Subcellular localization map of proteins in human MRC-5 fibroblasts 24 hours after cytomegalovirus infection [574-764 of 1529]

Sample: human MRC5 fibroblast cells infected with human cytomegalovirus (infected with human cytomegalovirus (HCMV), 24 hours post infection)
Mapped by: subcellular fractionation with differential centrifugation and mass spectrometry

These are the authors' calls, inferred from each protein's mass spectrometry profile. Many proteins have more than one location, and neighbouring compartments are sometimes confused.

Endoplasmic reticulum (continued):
Extended synaptotagmin-1 (ESYT1); Extended synaptotagmin-2 (ESYT2); Exostosin-2 (EXT2); Acyl-CoA 6-desaturase (FADS2); Fibrillin-1 (FBN1): UniProt's location: secreted and extracellular space; Fibrillin-2 (FBN2): UniProt's location: secreted and extracellular space; Peptidyl-prolyl cis-trans isomerase FKBP10 (FKBP10); Peptidyl-prolyl cis-trans isomerase FKBP14 (FKBP14); Peptidyl-prolyl cis-trans isomerase FKBP2 (FKBP2); Peptidyl-prolyl cis-trans isomerase FKBP7 (FKBP7); Peptidyl-prolyl cis-trans isomerase FKBP9 (FKBP9); Fibronectin (FN1): UniProt's location: secreted and extracellular space; Fibronectin type-III domain-containing protein 3A (FNDC3A): UniProt's location: Golgi; Fibronectin type III domain-containing protein 3B (FNDC3B); Follistatin-related protein 1 (FSTL1): UniProt's location: secreted; Growth arrest-specific protein 6 (GAS6): UniProt's location: secreted; Vitamin K-dependent gamma-carboxylase (GGCX); Golgi apparatus protein 1 (GLG1): UniProt's location: Golgi and cytoplasm; GPI-anchor transamidase component GPAA1 (GPAA1); Glycerol-3-phosphate acyltransferase 4 (GPAT4); Glutathione peroxidase 7 (GPX7): UniProt's location: secreted.
Probable glutathione peroxidase 8 (GPX8); GDH/6PGL endoplasmic bifunctional protein (H6PD); Very-long-chain (3R)-3-hydroxyacyl-CoA dehydratase 3 (HACD3); HLA class I histocompatibility antigen, alpha chain E (HLA-E): UniProt's location: cell membrane and Golgi; Signal peptide peptidase (HM13); Heme oxygenase 1 (HMOX1); Heme oxygenase 2 (HMOX2); Estradiol 17-beta-dehydrogenase 11 (HSD17B11); Very-long-chain 3-oxoacyl-CoA reductase (HSD17B12); 17-beta-hydroxysteroid dehydrogenase type 2 (HSD17B2); Endoplasmin (HSP90B1); Heat shock 70 kDa protein 13 (HSPA13); Endoplasmic reticulum chaperone BiP (HSPA5); Heat shock 70 kDa protein 6 (HSPA6); Protein HTATIP2 (HTATIP2): UniProt's location: cytoplasm; Hypoxia up-regulated protein 1 (HYOU1); Insulin-like growth factor-binding protein 4 (IGFBP4): UniProt's location: secreted; Insulin-like growth factor-binding protein 7 (IGFBP7): UniProt's location: secreted; 2-hydroxyacyl-CoA lyase 2 (ILVBL); 3-ketodihydrosphingosine reductase (KDSR); Kinectin (KTN1).
KxDL motif-containing protein 1 (KXD1): UniProt's location: lysosome; Laminin subunit alpha-4 (LAMA4): UniProt's location: secreted and extracellular space; Laminin subunit beta-2 (LAMB2): UniProt's location: secreted and extracellular space; Laminin subunit gamma-1 (LAMC1): UniProt's location: secreted and extracellular space; Lipid droplet-associated hydrolase (LDAH); LEM domain-containing protein 2 (LEMD2): UniProt's location: nucleus and cytoplasm; Protein ERGIC-53 (LMAN1); Vesicular integral-membrane protein VIP36 (LMAN2); Lipase maturation factor 2 (LMF2); Protein-lysine 6-oxidase (LOX): UniProt's location: secreted and extracellular space; Lysyl oxidase homolog 2 (LOXL2); Lysophosphatidylcholine acyltransferase 1 (LPCAT1); Lysophospholipid acyltransferase 5 (LPCAT3); Alpha-2-macroglobulin receptor-associated protein (LRPAP1); Leucine-rich repeat-containing protein 59 (LRRC59); Large subunit GTPase 1 homolog (LSG1); Lanosterol synthase (LSS); Dolichyl-diphosphooligosaccharide--protein glycosyltransferase subunit MAGT1 (MAGT1); Mesencephalic astrocyte-derived neurotrophic factor (MANF); Membrane-bound acylglycerophosphatidylinositol O-acyltransferase MBOAT7 (MBOAT7); Multiple coagulation factor deficiency protein 2 (MCFD2).
LRP chaperone MESD (MESD); Major facilitator superfamily domain-containing protein 10 (MFSD10): UniProt's location: nucleus and cell membrane; Microsomal glutathione S-transferase 1 (MGST1); Transport and Golgi organization protein 1 homolog (MIA3); MHC class I polypeptide-related sequence A (MICA): UniProt's location: cell membrane and cytoplasm; Multiple inositol polyphosphate phosphatase 1 (MINPP1); Malectin (MLEC); Motile sperm domain-containing protein 1 (MOSPD1); Myeloid-derived growth factor (MYDGF); Probable N-acetyltransferase 14 (NAT14); Neutral cholesterol ester hydrolase 1 (NCEH1); Neudesin (NENF); Sterol-4-alpha-carboxylate 3-dehydrogenase, decarboxylating (NSDHL); Nucleobindin-1 (NUCB1): UniProt's location: Golgi and cytoplasm; Protein odr-4 homolog (ODR4); Oxysterol-binding protein-related protein 5 (OSBPL5); Oxysterol-binding protein-related protein 8 (OSBPL8); Prolyl 3-hydroxylase 1 (P3H1); Prolyl 3-hydroxylase 2 (P3H2); Prolyl 3-hydroxylase 3 (P3H3); Endoplasmic reticulum protein SC65 (P3H4).
Prolyl 4-hydroxylase subunit alpha-1 (P4HA1); Prolyl 4-hydroxylase subunit alpha-2 (P4HA2); Protein disulfide-isomerase (P4HB); Pre-B-cell leukemia transcription factor-interacting protein 1 (PBXIP1): UniProt's location: cytoplasm and cytoskeleton; Protein-L-isoaspartate(D-aspartate) O-methyltransferase (PCMT1): UniProt's location: cytoplasm and cytosol; Procollagen C-endopeptidase enhancer 1 (PCOLCE): UniProt's location: secreted; Protein disulfide-isomerase A3 (PDIA3); Protein disulfide-isomerase A4 (PDIA4); Protein disulfide-isomerase A5 (PDIA5); Protein disulfide-isomerase A6 (PDIA6); Membrane-associated progesterone receptor component 1 (PGRMC1); Membrane-associated progesterone receptor component 2 (PGRMC2); GPI ethanolamine phosphate transferase 2, catalytic subunit (PIGG); GPI-anchor transamidase component PIGS (PIGS); GPI-anchor transamidase component PIGT (PIGT); GPI-anchor transamidase component PIGU (PIGU); Polycystin-2 (PKD2); Tissue-type plasminogen activator (PLAT): UniProt's location: secreted and extracellular space; Procollagen-lysine,2-oxoglutarate 5-dioxygenase 1 (PLOD1); Procollagen-lysine,2-oxoglutarate 5-dioxygenase 2 (PLOD2); Multifunctional procollagen lysine hydroxylase and glycosyltransferase LH3 (PLOD3).
GDP-fucose protein O-fucosyltransferase 1 (POFUT1); GDP-fucose protein O-fucosyltransferase 2 (POFUT2); Protein O-glucosyltransferase 1 (POGLUT1); Protein O-glucosyltransferase 3 (POGLUT3); Serum paraoxonase/arylesterase 2 (PON2); NADPH--cytochrome P450 reductase (POR); Peptidyl-prolyl cis-trans isomerase B (PPIB); Peptidyl-prolyl cis-trans isomerase C (PPIC): UniProt's location: cytoplasm; PRA1 family protein 2 (PRAF2): UniProt's location: endosome membrane; Peroxiredoxin-4 (PRDX4); Glucosidase 2 subunit beta (PRKCSH); PH and SEC7 domain-containing protein 3 (PSD3): UniProt's location: cell membrane and cell projection; Prostaglandin G/H synthase 1 (PTGS1); Peptidyl-tRNA hydrolase 2, mitochondrial (PTRH2): UniProt's location: mitochondrion; Pituitary tumor-transforming gene 1 protein-interacting protein (PTTG1IP); Pentraxin-related protein PTX3 (PTX3): UniProt's location: secreted; Peroxidasin homolog (PXDN); Ras-related protein Rab-21 (RAB21); Ras-related protein Rab-2A (RAB2A); Ras-related protein Rab-6A (RAB6A): UniProt's location: Golgi and cytoplasmic vesicle; Rab-like protein 3 (RABL3).
Reticulocalbin-1 (RCN1); Reticulocalbin-2 (RCN2); Reticulocalbin-3 (RCN3); Retinol dehydrogenase 14 (RDH14); Reticulophagy regulator 3 (RETREG3); All-trans-retinol 13,14-reductase (RETSAT); E3 ubiquitin-protein ligase RNF170 (RNF170); Dolichyl-diphosphooligosaccharide--protein glycosyltransferase subunit 1 (RPN1); Dolichyl-diphosphooligosaccharide--protein glycosyltransferase subunit 2 (RPN2); Small ribosomal subunit protein eS10 (RPS10): UniProt's location: cytoplasm and nucleus; Small ribosomal subunit protein uS19 (RPS15): UniProt's location: cytoplasm; Ubiquitin-ribosomal protein eS31 fusion protein (RPS27A): UniProt's location: cytoplasm and nucleus; Ribosome-binding protein 1 (RRBP1); RUS family member 1 (RUSF1); Phosphatidylinositol-3-phosphatase SAC1 (SACM1L); Sec1 family domain-containing protein 2 (SCFD2); Stromal cell-derived factor 2-like protein 1 (SDF2L1); 45 kDa calcium-binding protein (SDF4): UniProt's location: Golgi and cytoplasm; Signal peptidase complex catalytic subunit SEC11A (SEC11A); Protein transport protein Sec61 subunit beta (SEC61B); Translocation protein SEC62 (SEC62).
Translocation protein SEC63 homolog (SEC63); Protein sel-1 homolog 1 (SEL1L); Selenoprotein M (SELENOM); Plasminogen activator inhibitor 1 (SERPINE1): UniProt's location: secreted; Serpin H1 (SERPINH1); Secreted frizzled-related protein 1 (SFRP1): UniProt's location: secreted; Sphingosine-1-phosphate lyase 1 (SGPL1); Sigma non-opioid intracellular receptor 1 (SIGMAR1); Nucleotide exchange factor SIL1 (SIL1); Sialin (SLC17A5): UniProt's location: basolateral cell membrane and cytoplasmic vesicle; Long-chain fatty acid transport protein 1 (SLC27A1): UniProt's location: cell membrane and endomembrane system; Long-chain fatty acid transport protein 4 (SLC27A4); Zinc transporter 7 (SLC30A7); Solute carrier family 35 member F6 (SLC35F6): UniProt's location: mitochondrion and lysosome; Solute carrier family 38 member 10 (SLC38A10); Zinc transporter SLC39A7 (SLC39A7); Sterol O-acyltransferase 1 (SOAT1); Signal peptidase complex subunit 2 (SPCS2); Signal peptidase complex subunit 3 (SPCS3); Serine palmitoyltransferase 2 (SPTLC2); Signal recognition particle receptor subunit beta (SRPRB).
Translocon-associated protein subunit gamma (SSR3); Stromal interaction molecule 1 (STIM1); Dolichyl-diphosphooligosaccharide--protein glycosyltransferase subunit STT3A (STT3A); Dolichyl-diphosphooligosaccharide--protein glycosyltransferase subunit STT3B (STT3B); Syntaxin-5 (STX5); Syntaxin-8 (STX8); Inactive C-alpha-formylglycine-generating enzyme 2 (SUMF2); SUN domain-containing protein 2 (SUN2): UniProt's location: nucleus and endosome membrane; Surfeit locus protein 4 (SURF4); E3 ubiquitin-protein ligase synoviolin (SYVN1); Antigen peptide transporter 1 (TAP1); Antigen peptide transporter 2 (TAP2); Transducin beta-like protein 2 (TBL2); Very-long-chain enoyl-CoA reductase (TECR); Testis-expressed protein 2 (TEX2); Metalloproteinase inhibitor 1 (TIMP1): UniProt's location: secreted; Metalloproteinase inhibitor 2 (TIMP2): UniProt's location: secreted; Transmembrane 9 superfamily member 2 (TM9SF2): UniProt's location: endosome membrane and Golgi; Transmembrane emp24 domain-containing protein 1 (TMED1); Transmembrane emp24 domain-containing protein 10 (TMED10); Transmembrane emp24 domain-containing protein 2 (TMED2).
Transmembrane emp24 domain-containing protein 4 (TMED4); Transmembrane emp24 domain-containing protein 5 (TMED5).